Mus musculus Msi2 (RNA-binding protein Musashi homolog 2) [Q920Q6]

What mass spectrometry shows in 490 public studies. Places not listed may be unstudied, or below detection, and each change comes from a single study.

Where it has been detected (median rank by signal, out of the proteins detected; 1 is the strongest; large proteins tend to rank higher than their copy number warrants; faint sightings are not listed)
  mammary xenograft tumor (Homo sapiens with Mus musculus) — #260 of 8100 (1 study)
  astrocytes — #470 of 6800 (2 studies, 420 to 520)
  neural retina — #570 of 6200 (2 studies, 460 to 680)
  rod photoreceptors — #240 of 1100 (1 study)
  retina — #810 of 4400 (13 studies, middle half 740 to 960)
  granulosa cells — #700 of 3200 (1 study)
  cone photoreceptors — #430 of 1100 (1 study)
  C2C12 myotubes — #870 of 3800 (3 studies, 390 to 1700)
  muscle stem cells — #1100 of 5900 (2 studies, 720 to 1500)
  B16-F10 cells — #1300 of 7400 (1 study)
  cardiomyocytes — #1100 of 5500 (3 studies, 780 to 2600)
  cardiac outflow tract — #1200 of 6200 (1 study)
  fetal liver HSPCs — #930 of 3800 (1 study)
  renal proximal tubule cells — #690 of 2000 (1 study)
  inhibitory forebrain neurons — #970 of 3800 (1 study)
  diaphragm — #1200 of 6100 (1 study)
  hematopoietic stem cells — #1100 of 5100 (2 studies, 590 to 1700)
  pre-B cells — #910 of 3000 (2 studies, 810 to 1000)
  kidney glomerulus — #1600 of 8800 (1 study)
  neural stem cells — #1000 of 3600 (4 studies, 730 to 1600)
  neuroblastoma tumor — #1600 of 8200 (2 studies, 1500 to 1600)
  right ventricle — #1200 of 4800 (4 studies, 980 to 2000)
  forebrain — #1500 of 7600 (1 study)
  hematopoietic progenitor cells — #1400 of 6600 (1 study)
  preMegE bone marrow progenitors — #1200 of 4200 (1 study)
  neural progenitor cells — #880 of 2400 (3 studies, 590 to 960)
  LSK hematopoietic stem and progenitor cells — #710 of 1500 (1 study)
  thymus — #1600 of 7800 (3 studies, 1400 to 2400)
  tibialis anterior muscle — #1000 of 3000 (1 study)
  ovary — #1500 of 6900 (2 studies, 1400 to 1700)
  posterior presomitic mesoderm — #1600 of 7400 (1 study)
  pancreatic epithelial cells — #1400 of 5400 (1 study)
  pancreas — #1600 of 7400 (2 studies)
  primary myoblasts — #1400 of 5000 (2 studies, 1100 to 1600)
  anterior presomitic mesoderm — #1700 of 7500 (1 study)
  soleus muscle — #1300 of 4800 (5 studies, 1100 to 2200)
  quadriceps muscle — #1100 of 3100 (3 studies, 910 to 2500)
  pancreatic islets — #1500 of 5900 (5 studies, 920 to 1800)
  iKras PDAC cells — #1400 of 5100 (1 study)
  left ventricle — #1400 of 4800 (5 studies, 960 to 1900)
  pancreatic cancer cells — #1700 of 7100 (1 study)
  somites — #1800 of 7500 (1 study)
  left atrium — #1500 of 5300 (2 studies, 1000 to 2000)
  aortic root — #1000 of 2400 (1 study)
  olfactory bulb — #1400 of 4800 (2 studies, 1300 to 1600)
  blood progenitor cells — #2000 of 8300 (1 study)
  heart — #1300 of 3700 (27 studies, middle half 1200 to 1700)
  skeletal muscle — #1300 of 3600 (13 studies, middle half 1100 to 1500)
  submandibular gland — #1400 of 3900 (1 study)
  osteoclasts — #1300 of 3400 (1 study)
  right atrium — #1700 of 5500 (2 studies, 1000 to 2300)
  large intestine — #1900 of 7300 (1 study)
  cortical cultures — #1500 of 4200 (1 study)
  neocortex — #1600 of 5100 (1 study)
  cerebellum — #1700 of 5500 (9 studies, middle half 1400 to 1900)
  heart left ventricle — #1200 of 2900 (7 studies, 630 to 2800)
  muscle-tendon junction — #1400 of 3400 (1 study)
  brain endothelial cells — #1600 of 4300 (5 studies, 1300 to 1800)
  muscle satellite cells — #1200 of 2700 (1 study)
  cortical GFP-negative cells — #1500 of 3900 (2 studies, 1200 to 1800)
  pluripotent stem cells — #2000 of 7000 (1 study)
  sublingual gland — #1500 of 3900 (1 study)
  calvarial osteoblasts — #1700 of 4800 (1 study)
  primary neurons — #2400 of 9200 (1 study)
  Neuro-2a cells — #2100 of 6900 (3 studies, 1200 to 2200)
  colon epithelium (Mus musculus with Citrobacter rodentium) — #2000 of 6300 (1 study)
  gastrocnemius muscle — #1600 of 4100 (3 studies, 850 to 1800)
  kidney — #1900 of 5500 (22 studies, middle half 1600 to 2200)
  preCFU-E bone marrow progenitors — #1700 of 4400 (1 study)
  muscle — #1500 of 3500 (2 studies, 1400 to 1600)
  spinal cord stem cell cultures — #1800 of 4900 (1 study)
  spinal cord neural stem cells — #1900 of 5400 (1 study)
  Ba/F3 cells — #1800 of 4900 (3 studies, 1500 to 2700)
  γδT17 cells — #2000 of 6100 (1 study)
  thoracic aorta — #2400 of 7900 (1 study)
  glomeruli — #2600 of 9700 (1 study)
  prostate — #1500 of 3100 (2 studies, 1300 to 1700)
  embryonic cerebral cortex — #2100 of 6200 (2 studies, 1800 to 2400)
  NCU10K cells — #1600 of 3600 (1 study)
  frontal cortex — #2000 of 5400 (2 studies)
  MIN6 cells — #2100 of 5600 (2 studies, 1300 to 2800)
  embryo head — #2400 of 7400 (1 study)
  glomerular endothelial cells — #1800 of 4000 (1 study)
  CD4+ T cells — #2300 of 6600 (6 studies, 2000 to 3800)
  activated splenocytes — #2000 of 5000 (1 study)
  mesangial cells — #1700 of 3500 (1 study)
  dorsal root ganglion — #2500 of 7900 (3 studies, 2000 to 2900)
  brown adipose tissue — #2000 of 4700 (7 studies, 1000 to 2300)
  AML12 cells — #1900 of 4100 (3 studies, 1500 to 2100)
  glomerulus — #2100 of 5100 (4 studies, 950 to 2900)
  colon epithelial cells — #2600 of 7300 (2 studies, 2200 to 2900)
  podocytes — #2300 of 5500 (2 studies, 1100 to 3400)
  spleen B cells — #2400 of 5900 (2 studies, 2100 to 2600)
  kidney tubules — #2400 of 6100 (2 studies, 2200 to 2600)
  hypothalamus — #2400 of 6200 (6 studies, 1900 to 2900)
  heart infarct border zone — #1700 of 2900 (1 study)
  reprogrammed hepatocytes — #1900 of 3800 (1 study)
  retinal progenitor cells — #2100 of 4700 (1 study)
  circle of Willis — #2000 of 4000 (1 study)
  bone marrow pro/pre-B cells — #2000 of 4200 (1 study)
  activated B cells — #2800 of 7800 (2 studies, 2300 to 3300)
  colon — #2500 of 6100 (6 studies, 1200 to 3500)
  head — #2400 of 5800 (1 study)
  mixed forebrain culture — #1800 of 3300 (1 study)
  cardiac endothelial cells — #1500 of 2100 (1 study)
  stomach — #2800 of 7700 (3 studies, 2300 to 4100)
  brainstem — #2200 of 5000 (2 studies, 1800 to 2700)
  CD8+ T cells — #2600 of 6800 (10 studies, middle half 2300 to 3100)
  embryonic fibroblasts — #2600 of 6700 (15 studies, middle half 2200 to 3100)
  gastruloids — #2300 of 5000 (1 study)
  cortical neurons — #2400 of 5800 (6 studies, 1300 to 2800)
  embryonic stem cells — #2300 of 4900 (21 studies, middle half 1700 to 2900)
  T cells — #2500 of 6100 (3 studies, 2500 to 3000)
  rectus femoris muscle — #1700 of 2700 (1 study)
  lung fibroblasts — #2700 of 7100 (1 study)
  lymph node T cells — #2700 of 7000 (1 study)
  spermatogonia — #2500 of 5900 (2 studies, 1900 to 3100)
  lung tumor — #2300 of 5000 (2 studies, 1400 to 3200)
  lung — #2600 of 6300 (14 studies, middle half 1800 to 2800)
  pericytes — #2400 of 5000 (1 study)
  microglia — #2600 of 6100 (6 studies, 1200 to 3500)
  visceral adipose tissue — #2700 of 6300 (2 studies, 1600 to 3700)
  brain — #2600 of 5900 (30 studies, middle half 2300 to 3000)
  fibroblasts — #2700 of 6400 (2 studies)
  spleen — #2900 of 7000 (10 studies, middle half 2300 to 3200)
  mIMCD-3 cells — #2400 of 5100 (2 studies, 1800 to 3000)
  hepatoma cells — #3200 of 8600 (1 study)
  reticulocytes — #1800 of 2700 (1 study)
  small cell lung cancer cells — #2600 of 5700 (1 study)
  gonadal adipose tissue — #2800 of 6400 (1 study)
  natural killer cells — #2300 of 4600 (2 studies, 1700 to 3000)
  lineage-negative bone marrow cells — #2200 of 4000 (1 study)
  B cells — #2700 of 6000 (3 studies, 1800 to 3000)
  Hoxb8-FL cells — #1800 of 2600 (1 study)
  cerebral cortex — #2900 of 6900 (6 studies, 2600 to 3200)
  B16 cells — #2700 of 5600 (1 study)
  nucleus accumbens — #2600 of 5400 (1 study)
  intestinal organoids — #2600 of 5300 (2 studies, 2200 to 3000)
  mast cells — #2900 of 6600 (1 study)
  cortical cultures (Mus musculus with Human alphaherpesvirus 1) — #2300 of 4100 (1 study)
  peritoneal mast cells — #2500 of 4700 (1 study)
  skin — #2700 of 5400 (2 studies, 1700 to 3700)
  cultured microglia — #3100 of 7000 (1 study)
  spinal cord — #2200 of 3500 (3 studies, 1700 to 2700)
  LLC cells — #2700 of 5500 (1 study)
  BV-2 cells — #2900 of 6200 (3 studies, 2800 to 3700)
  subcutaneous adipose tissue — #3500 of 8700 (1 study)
  Hepa 1-6 cells — #3000 of 6100 (2 studies, 1400 to 4600)
  spleen T cells — #2200 of 3300 (1 study)
  epididymal white adipose tissue — #2900 of 5500 (4 studies, 1300 to 3400)
  cortico-hippocampal neurons — #2400 of 3800 (1 study)
  peritoneal macrophages — #3200 of 6800 (1 study)
  thalamus — #3700 of 8800 (1 study)
  Paneth cells (Mus musculus with Salmonella enterica) — #2700 of 4600 (1 study)
  marginal zone B cells — #2800 of 4900 (1 study)
  splenic marginal zone B cells — #2800 of 4900 (1 study)
  distal colon — #3100 of 6000 (1 study)
  C2C12 cells — #3100 of 6100 (2 studies, 3000 to 3200)
  NIH-3T3 cells — #2800 of 4900 (7 studies, 1700 to 4000)
  naive CD8+ T cells — #2600 of 4300 (1 study)
  prefrontal cortex — #3000 of 5600 (4 studies, 2000 to 3500)
  Paneth cells — #2700 of 4600 (1 study)
  intestine — #3500 of 7600 (3 studies, 2800 to 4300)
  aorta — #2600 of 4200 (2 studies, 2400 to 2900)
  pancreatic cancer organoids — #2900 of 5100 (1 study)
  forebrain excitatory neurons — #2800 of 4700 (1 study)
  nucleus pulposus — #2700 of 4300 (1 study)
  hepatocytes — #3500 of 7100 (2 studies, 3400 to 3500)
  hippocampus — #3000 of 5400 (22 studies, middle half 2700 to 3300)
  embryo — #3100 of 5700 (1 study)
  striatum — #3500 of 7200 (4 studies, 1600 to 5000)
  proximal colon — #3200 of 5900 (1 study)
  hippocampal neurons — #3600 of 7300 (2 studies, 3400 to 3800)
  cecum — #2800 of 4200 (1 study)
  liver — #3300 of 5900 (39 studies, middle half 2800 to 3700)
  bEnd.3 cells — #3100 of 5300 (2 studies, 2700 to 3600)
  Th2 cells — #3600 of 7200 (2 studies, 2400 to 4800)
  Hoxb8 progenitor cells — #3000 of 4800 (1 study)
  cortical astrocytes — #3500 of 6500 (1 study)
  jejunum — #3800 of 7600 (2 studies, 3300 to 4300)
  immortalized bone marrow-derived macrophages — #3200 of 5100 (1 study)
  IMG microglial cells — #3900 of 7700 (2 studies, 3100 to 4800)
  small intestine — #3500 of 6000 (2 studies, 3400 to 3500)
  subcutaneous white adipose tissue — #3500 of 6100 (3 studies, 3100 to 3500)
  liver sinusoidal endothelial cells — #3600 of 6500 (1 study)
  testis — #4000 of 7800 (4 studies, 2300 to 4700)
  ML-1 cells — #3800 of 7000 (1 study)
  corpus callosum — #3200 of 5100 (2 studies, 2600 to 3800)
  spermatocytes — #3800 of 7000 (1 study)
  cytotoxic T cells — #3700 of 6700 (4 studies, 2900 to 3800)
  CGR8 cells — #3500 of 6000 (1 study)
  paw skin — #3900 of 6900 (2 studies, 3800 to 3900)
  skin fibroblasts — #3400 of 5400 (1 study)
  cortex — #3500 of 5400 (2 studies, 2700 to 4200)
  mini-oocytes — #3700 of 6000 (1 study)
  NSC-34 cells — #3800 of 6300 (1 study)
  adipose tissue — #4000 of 6500 (1 study)
  bone marrow — #4400 of 7600 (2 studies, 3700 to 5100)
  intestinal epithelial cells — #4300 of 7300 (1 study)
  gonadal white adipocytes — #4500 of 7600 (1 study)
  forearm bone — #4100 of 6400 (1 study)
  MH22a cells — #4200 of 6300 (1 study)
  femur — #4200 of 6200 (1 study)
  ileum — #4300 of 6100 (1 study)
  sciatic nerve — #4800 of 7100 (2 studies)

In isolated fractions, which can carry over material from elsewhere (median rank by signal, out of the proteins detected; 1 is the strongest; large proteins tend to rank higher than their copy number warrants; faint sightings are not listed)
  retina photoreceptor segments, photoreceptor segments — #280 of 3000 (1 study)
  brain, nucleus — #390 of 3100 (1 study)
  retina outer nuclear layer, outer nuclear layer — #480 of 3200 (1 study)
  dental epithelium, nucleus — #400 of 2000 (1 study)
  kidney, nuclear extract — #810 of 7200 (1 study)
  brain microvessels, microvascular fragments — #980 of 9100 (1 study)
  frontal cortex, synaptosomes — #590 of 3000 (1 study)
  pluripotent stem cells, chromatin — #960 of 5600 (1 study)
  neocortex, polysomes — #570 of 2000 (1 study)
  liver, nucleus — #750 of 2800 (1 study)
  pancreas, soluble fraction — #930 of 4000 (1 study)
  inferior colliculus, synaptosome-enriched P2 fraction — #1000 of 4700 (1 study)
  embryonic stem cells, nucleus — #1500 of 6700 (1 study)
  C2C12 cells, nucleus — #1600 of 5800 (1 study)
  bone marrow, cytoplasm — #1900 of 8000 (1 study)
  lung, nuclear extract — #1900 of 7400 (1 study)

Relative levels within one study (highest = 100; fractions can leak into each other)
  kidney 100, brain 78, liver 39
  thymus 100, spleen 40, kidney 39
  brain nucleus 100, liver nucleus 27, liver pericentric heterochromatin 11, brain pericentric heterochromatin 4
  microglia 100, cultured microglia 34, BV-2 cells 31
  cerebellum 100, cerebral cortex 51, hippocampus 48
  heart 100, kidney 43, skeletal muscle 43, large intestine 33, down to small intestine 11
  dorsal root ganglion 100, dorsal spinal cord 94, paw skin 60, sciatic nerve 29
  cerebellum 100, olfactory bulb 80, septum 67, tectum 64, down to hippocampus 40
  rod photoreceptors 100, cone photoreceptors 53, retina 18

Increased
  splenic CD23+ B cells from mice, purified and stimulated in vitro; TLR9 ligand added vs none, in wild-type B cells stimulated with anti-IgM and anti-CD40: 1.5-fold (n=4)
  splenic CD23+ B cells from mice, purified and stimulated in vitro; TLR9 ligand added vs none, in Rock1 knockout B cells stimulated with anti-IgM and anti-CD40: 1.5-fold (n=4)
  sorted CD45-intermediate B220-intermediate IgM-negative pro- and pre-B cell precursors from bone marrow of mice; leukemia with heterozygous mutant IL7R vs control pro/pre-B cells: 1.5-fold (n=3)
  mouse embryonic stem cell-derived gastruloids; 120 h vs 0 h: 2.1-fold (n=3)
  mouse embryonic stem cell-derived gastruloids; 96 h vs 0 h: 2.5-fold (n=3)
  mouse kidney medullary (KM) cells; ethanol vs untreated, in wild-type cells: 2.6-fold (n=3)
  livers of 5-week-old HyD-LIR flox/flox mice; hepatocyte-specific HyD-LIR-Venus expression (Alb-Cre) vs HyD-LIR flox/flox control without Cre: 3-fold
  mouse macrophages in culture; Neisseria OMVs (50 µg/mL, 24 h) vs PBS: 2.8-fold (n=3)
  mouse NIH-3T3 fibroblasts; valinomycin with oleic acid vs valinomycin alone: 1.9-fold (n=3)
  primary myoblasts isolated from mouse gastrocnemius muscle and expanded in culture; ERK inhibitor (24 h) vs DMSO: 1.5-fold (n=3)
  sorted blood reticulocytes of mice; Ube2h conditional knockout (Vav1-Cre) vs wild type: 1.7-fold (n=3)
  sorted blood reticulocytes of mice; Maea conditional knockout (Vav1-Cre) vs wild type: 1.6-fold (n=2)
  subcutaneous white adipose tissue of male C57BL/6J mice; cold (5 °C) vs thermoneutral (30 °C), 3 weeks: 1.6-fold (n=5)
  testes of adult mice; Mov10l1 conditional knockout vs littermate control: 1.7-fold (n=5)
  testis of six-week-old male C57 mice; NHWD870 (4 mg/kg, 3 weeks) vs untreated: 1.8-fold (n=3)

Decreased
  secreted proteins in concentrated culture supernatant of mouse 9091 pancreatic cancer cells; trametinib plus nintedanib (3 days) vs untreated: 2.3-fold (n=3)
  membrane fraction of bone marrow cells from INR leukemic mice co-cultured with bone marrow endothelial cells; Compound 27 Elovl1 inhibitor (7 days) vs vehicle: 1.7-fold (n=3)
  CD8+ T cells from wild-type mice; CD3/CD28 stimulation for 48 h vs not stimulated, Foxk1 knockout: 1.7-fold (n=4)
  EpCAM+ colonic epithelial cells sorted from distal colon of C57BL/6 mice; wild-type C. rodentium-attached cells (6 dpi) vs uninfected: 2.2-fold (n=3)
  EpCAM+ colonic epithelial cells sorted from distal colon of C57BL/6 mice; CRM12 C. rodentium-attached cells (6 dpi) vs uninfected: 2.2-fold (n=3)
  chromatin purified by SPACE from 46C mouse embryonic stem cells; 2i + LIF medium vs serum + LIF medium: 1.6-fold (n=2)
  epiblast-like cells differentiated for 48 h from mouse J1 embryonic stem cells vs naive mouse J1 embryonic stem cells cultured in 2i/LIF; epiblast-like cells (48 h differentiation) vs naive embryonic stem cells, both wild type: 1.5-fold (n=3)
  medium conditioned for 24 h by gonadal white adipose tissue adipocytes from high-fat-diet-fed mice; medium from Atg7 knockout adipocytes vs medium from wild type adipocytes, both on high-fat diet: 2-fold (n=4)
  neutrophils differentiated from mouse Hoxb8 cells for 4 days vs mouse Hoxb8 cell-derived progenitors, before differentiation; day 4 neutrophils vs day 0 progenitors, control cells: 2.3-fold (n=3)
  immortalized bone-marrow-derived macrophages from mice; Pam3CSK4 priming then transfected Kdo2-lipid A vs untreated: 2.1-fold (n=3)
  intestinal epithelial cells isolated from the colon of mice; wild-type Citrobacter rodentium infection vs uninfected: 1.4-fold (n=2)
  mini-gut organoids grown from mouse Lgr5+ intestinal stem cells in Matrigel; differentiated enterocyte-like state (Wnt inhibition with IWP-2) vs crypt-like state (Wnt stimulation with CHIR99021): 2-fold (n=3)
  mini-gut organoids grown in Matrigel from mouse Lgr5+ intestinal stem cells; differentiated (Wnt inhibition, IWP-2) vs crypt-like (Wnt stimulation, CHIR99021): 2-fold (n=3)
  cultured mouse keratinocytes co-cultured with dermal fibroblasts; Foxn1 overexpression vs GFP control, both in hypoxia: 1.5-fold
  polysome fraction from neocortex of CD-1 mice; E17 vs E15.5: 1.5-fold (n=3)
  neural stem cells differentiated in culture from mouse E14 embryonic stem cells; Mettl9 knockout vs wild type: 1.7-fold (n=3)
  mouse NIH-3T3 fibroblasts; valinomycin vs vehicle: 2.2-fold (n=3)
  mouse NIH/3T3 fibroblasts; cycloheximide vs control: 1.5-fold (n=4)
  back skin of adult mice; imiquimod with vehicle gel vs vehicle gel only: 1.6-fold (n=6)
  sorted male germ cells from mouse testis; zygotene vs leptotene spermatocytes: 3.6-fold (n=3)

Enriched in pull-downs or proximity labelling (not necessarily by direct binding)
  RNA-bound peptides from brain cells of 12-week-old wild-type and R6/2 Huntington's disease model mice; UV cross-linked vs non-cross-linked, wild type: 130-fold (n=5)
  RNA-bound peptides from brain cells of 12-week-old wild-type and R6/2 Huntington's disease model mice; UV cross-linked vs non-cross-linked, R6/2 model: 680-fold (n=5)
  lysates of differentiated mouse CAD cells; NET RNA probe pull-down vs FLUC RNA probe pull-down: 5.2-fold (n=4)
  lysates of differentiated mouse CAD cells; TRAK RNA probe pull-down vs FLUC RNA probe pull-down: 4-fold (n=4)
  anti-FLAG pull-downs from Eif4a2-knockout mouse embryonic stem cells; FLAG-Eif4a2 isoform 1 pull-down vs empty FLAG vector: quantified only in Eif4a2 iso1 (n=3)
  lysates of differentiated mouse Neuro-2a cells; NET RNA probe pull-down vs FLUC RNA probe pull-down: 4.2-fold (n=4)
  lysates of differentiated mouse Neuro-2a cells; TRAK RNA probe pull-down vs FLUC RNA probe pull-down: 4-fold (n=4)
  co-immunoprecipitations from mouse N2A cells expressing HA-tagged human SFPQ variants or empty vector; wild-type SFPQ pull-down vs empty vector: 3.2-fold (n=4)
  co-immunoprecipitations from mouse N2A cells expressing HA-tagged human SFPQ variants or empty vector; altSFPQ pull-down vs empty vector: 2.5-fold (n=4)
  co-immunoprecipitations from mouse N2A cells expressing HA-tagged human SFPQ variants or empty vector; NLS-truncated SFPQ pull-down vs empty vector: 2.5-fold (n=4)
  streptavidin pull-downs with biotinylated RNA oligonucleotides from lysate of mouse NSC-34 cells; Biotin-pd7SK pull-down vs scrambled Biotin-scr control: 4.5-fold (n=3)
  nucleic acid affinity pull-downs from lysates of mouse RAW 264.7 macrophages; 5' triphosphate ssRNA vs 5' hydroxyl ssRNA: 2.2-fold (n=4)
  nucleic acid affinity pull-downs from lysates of mouse RAW 264.7 macrophages; 5' cap1 ssRNA vs 5' hydroxyl ssRNA: 3.5-fold (n=4)
  nucleic acid affinity pull-downs from lysates of mouse RAW 264.7 macrophages; 5' cap0 dsRNA vs 5' hydroxyl dsRNA: 32-fold (n=4)
  streptavidin pull-downs of APEX2-biotinylated proteins from the substantia nigra pars compacta of adult mice with Anxa1-Cre-targeted dopamine neurons; Anxa1-Cre APEX2 pull-down vs Cre-negative control, Lrrk2 G2019S vehicle: quantified only in G2019S vehicle (n=3)
  streptavidin pull-downs from ventral midbrain of adult mice with APEX2 expressed in dopaminergic neurons; APEX2 labeling vs APEX2-negative control: quantified only in VM APEX2 (n=4)

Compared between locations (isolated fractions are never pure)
  Mus musculus; brain capillary fraction vs whole brain lysate: 2.1-fold lower (n=4)
  Mus musculus; isolated brain endothelial cells vs full brain tissue: 2.3-fold higher (n=4)
  Mus musculus; cerebellum vs frontal cortex: 2.4-fold higher (n=8)
  FACS-sorted cells from mouse embryonic stem cell-derived gastruloids; BFP-positive vs reporter-negative cells: 1.6-fold lower (n=3)
  Mus musculus nuclear extract; kidney vs liver, ZT4: 4.9-fold higher (n=3)
  Mus musculus nuclear extract; kidney vs liver, ZT7: 3.7-fold higher (n=3)
  Mus musculus nuclear extract; kidney vs liver, ZT10: 2.9-fold higher (n=3)
  Mus musculus; liver vs brain: 2-fold lower (n=2)
  Mus musculus; podocytes vs endothelial cells: 2-fold higher (n=5)
  Mus musculus; preCFU-E vs preMegE, both wild type: 1.9-fold lower (n=3)
  Mus musculus; outer nuclear layer vs photoreceptor segments, in control mice: 2-fold lower (n=6)
  soleus muscle of mice, dissected into parts; tendon vs central muscle: 3.6-fold lower (n=4)
  soleus muscle of mice, dissected into parts; tendon vs muscle-tendon junction: 2.2-fold lower (n=4)
  Mus musculus; thymus vs spleen: 2.2-fold higher (n=3)

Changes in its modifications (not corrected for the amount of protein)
  S6 phosphorylation (Q920Q6): mouse Ba/F3 pro-B cells expressing JAK2 V617F; Ybx1 shRNA knockdown vs non-targeting shRNA: quantified only in shNT control (n=4)
  S6 phosphorylation (Q920Q6): quiescent primary lung fibroblasts from mice, grown to confluence in culture; 32 °C vs 37 °C, both in 350 mOsm/l medium: 1.6-fold higher (n=2)
  S6 phosphorylation (Q920Q6): mouse NMuMG mammary epithelial cells stably expressing the indicated construct; Fgfr2 lacking exon 18 fused to Bicc1 vs full-length Fgfr2 fused to Bicc1: 1.5-fold lower (n=3)